# ITGB6, integrin, beta 6 in Equus caballus [ENSECAP00000019961]

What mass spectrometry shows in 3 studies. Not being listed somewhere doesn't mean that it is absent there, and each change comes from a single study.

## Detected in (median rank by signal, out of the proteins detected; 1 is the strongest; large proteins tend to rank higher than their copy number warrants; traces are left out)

right ventricle [rank 1900 of 4600 (1 study)]
left ventricle [rank 2000 of 4500 (1 study)]
left atrium [rank 1900 of 3100 (3 studies, 820 to 2000)]
right atrium [rank 2500 of 4800 (1 study)]